Macaca fascicularis RPL9 – Large ribosomal subunit protein uL6

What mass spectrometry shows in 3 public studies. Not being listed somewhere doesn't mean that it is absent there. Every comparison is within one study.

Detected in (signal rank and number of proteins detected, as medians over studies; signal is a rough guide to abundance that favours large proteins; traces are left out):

  liver; #610 of 4300 (1 study)
  spinal cord; #1800 of 5200 (1 study)
  cerebral cortex; #2500 of 5300 (1 study)

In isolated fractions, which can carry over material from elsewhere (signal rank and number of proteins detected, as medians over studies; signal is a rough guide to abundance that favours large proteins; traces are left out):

  cerebral cortex, synaptosomes; #790 of 7900 (1 study)